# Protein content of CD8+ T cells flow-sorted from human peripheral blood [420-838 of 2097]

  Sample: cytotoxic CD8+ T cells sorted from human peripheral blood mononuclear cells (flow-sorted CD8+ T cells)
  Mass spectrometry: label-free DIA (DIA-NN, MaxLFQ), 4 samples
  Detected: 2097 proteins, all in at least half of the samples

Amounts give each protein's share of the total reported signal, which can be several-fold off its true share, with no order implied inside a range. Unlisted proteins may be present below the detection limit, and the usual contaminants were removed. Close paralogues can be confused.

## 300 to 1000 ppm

  CKM
  CPA4
  FARSA
  HARS1
  HMGN1
  KHSRP
  SARNP
  SBF1

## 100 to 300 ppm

  A2ML1
  AAK1
  ABHD14B
  ABI3
  ACADM
  ACADVL
  ACAT1
  ACAT2
  ACTG2
  ACTL6A
  ACTN1
  ACTR1A
  ADAR
  ADD1
  ADD3
  ADH5
  ADRM1
  AHCY
  AHSA1
  AIFM1
  AIP
  ALYREF
  ANP32E
  ANXA4
  AP1B1
  AP2B1
  API5
  ARAP1
  ARCN1
  ARF5
  ARHGAP25
  ARHGAP30
  ARHGAP45
  ARHGEF1
  ARL6IP5
  ARVCF
  ATIC
  ATP1A1
  ATP2A2
  ATP2A3
  ATP5PB
  ATP6V1E1
  BCAP31
  BIN1
  CAB39
  CACYBP
  CAND1
  CANX
  CAPG
  CAPN2
  CAPZA2
  CAST
  CBR1
  CBX1
  CBX3
  CBX5
  CCAR2
  CCT3
  CCT7
  CD247
  CD3D
  CD44
  CD48
  CD8A
  CDC37
  CHCHD3
  CHMP4B
  COPA
  COPB2
  COPS2
  CPNE1
  CPNE3
  CPSF6
  CRYZ
  CSE1L
  CSK
  CSTB
  CTBP1
  CYC1
  CYFIP2
  CYRIB
  DCPS
  DDB1
  DDRGK1
  DDX1
  DENR
  DGKA
  DIAPH1
  DLD
  DLST
  DNAJB1
  DNAJC9
  DNM2
  DNPEP
  DOCK2
  DOK2
  DPP4
  DYNC1H1
  DYNC1I2
  DYNC1LI1
  ECH1
  ECHS1
  ECM1
  EEF1B2
  EFHD2
  EFTUD2
  EIF1AY/EIF1AX
  EIF3B
  EIF3D
  EIF3E
  EIF3H
  EIF3I
  EIF3J
  EIF3L
  EIF4A2
  EIF4H
  EMD
  EML2
  EML4
  ENO2
  EPRS1
  ERAP1
  ERO1A
  ERP29
  ESYT1
  ETFB
  FABP5
  FAM98B
  FARSB
  FH
  FKBP1A
  FKBP3
  FKBP5
  FLII
  FMNL1
  FNBP1
  FYB1
  GALM
  GALT
  GBA1
  GDI1
  GFUS
  GGH
  GIMAP5
  GLIPR2
  GLS
  GMFG
  GMPPB
  GMPR2
  GNA13
  GNAI3
  GOT2
  GPX4
  GRAP2
  GRB2
  GZMA
  GZMH
  GZMK
  HADH
  HADHA
  HAGH
  HCFC1
  HDAC1
  HDGFL2
  HEBP2
  HEXB
  HIBADH
  HINT1
  HMGB3
  HMGN2
  HMGN4
  HNRNPAB
  HNRNPH3
  HNRNPUL1
  HSD17B10
  HSDL2
  HSPB1
  IAH1
  ICAM3
  IDH3A
  ILF2
  IMMT
  IMPA1
  INPP5D
  IST1
  ITGAL
  KCNAB2
  KRAS
  LANCL1
  LAP3
  LGALS1
  LMAN2
  LPXN
  LRPPRC
  LRRC47
  LRRFIP1
  LSM8
  LTA4H
  LUC7L2
  LYPLA1
  MACF1
  MAP2K1
  MAP4
  MAPK1
  MAPRE1
  ME2
  MPI
  MTA2
  MTDH
  MVP
  MYH4
  MYO1F
  MYO1G
  NAP1L1
  NCCRP1
  NDUFA10
  NDUFA12
  NDUFS1
  NFATC2
  NFKB1
  NME1
  NME3
  NNT
  NONO
  NPEPPS
  NUCKS1
  NUDC
  NUDT5
  NUMA1
  NUP210
  NUP50
  OPA1
  OSTF1
  OTUB1
  OXSR1
  PACS1
  PAFAH1B1
  PAFAH1B3
  PAK2
  PCMT1
  PCNA
  PCNP
  PDAP1
  PDCD10
  PDCD6IP
  PDHB
  PDIA4
  PDIA6
  PDLIM2
  PFKL
  PGLS
  PGM1
  PIK3CD
  PLBD2
  PNP
  PPP1CA
  PPP1CB
  PPP1R18
  PPP2R1A
  PPP3CA
  PPP6R1
  PRDX6
  PRF1
  PRKACA
  PRKAR1A
  PRKAR2A
  PRKCSH
  PRKDC
  PRPF8
  PRPSAP2
  PSIP1
  PSMA3
  PSMB3
  PSMB6
  PSMB8
  PSMC1
  PSMC2
  PSMD13
  PSMD2
  PSMD4
  PSMD7
  PTPA
  PYGB
  PYGL
  PYM1
  RAB14
  RAB33B
  RAB5B
  RAB5C
  RAB7A
  RAD23B
  RANBP1
  RARS1
  RASAL3
  RBM14
  RBM25
  RBM4
  RBM8A
  RELA
  RNPEP
  RPA2
  RPL21
  RPL36AL
  RPL38
  RPLP2
  RPN1
  RPN2
  RPS12
  RPS15A
  RPS27
  RPS6KA3
  RSL1D1
  RTCB
  RTN4
  RUVBL1
  RUVBL2
  S100A10
  S100A11
  S100A14
  S100A8
  S100A9
  SAE1
  SAP18
  SASH3
  SDHB
  SEC22B
  SEPHS1
  SEPTIN11
  SERBP1
  SF1
  SF3A1
  SF3A3
  SF3B1
  SF3B2
  SF3B3
  SGSH
  SH3BP1
  SH3KBP1
  SIT1
  SKAP1
  SLC25A12
  SLC25A24
  SLC25A6
  SLFN5
  SMC1A
  SMC3
  SNRNP70
  SNRPA
  SNRPA1
  SNRPD3
  SNU13
  SOD2
  SPCS3
  SPN
  SPTAN1
  SPTBN1
  SRI
  SRP14
  STAT1
  STK10
  STK26
  STK4
  STOML2
  SUCLG1
  SUCLG2
  SUN2
  TAP1
  TAP2
  TARDBP
  TARS1
  TBCB
  TCEA1
  TCOF1
  TFAM
  THUMPD1
  TIAL1
  TMEM109
  TMEM43
  TMOD3
  TMX1
  TMX4
  TNPO1
  TPM4
  TPT1
  TRA2B
  TRAF3IP3
  TRBC2/TRBC1/TRB
  TSN
  TWF2
  U2AF1
  UBA2
  UBA6
  UBE2L3
  UBE2V1
  UBLCP1
  UFM1
  UGP2
  UQCRC1
  USP5
  VASP
  VAT1
  VCL
  VDAC3
  VPS29
  WDR82
  WIPF1
  YARS1
  YWHAH
  ZAP70
  ZNF207
  ZYX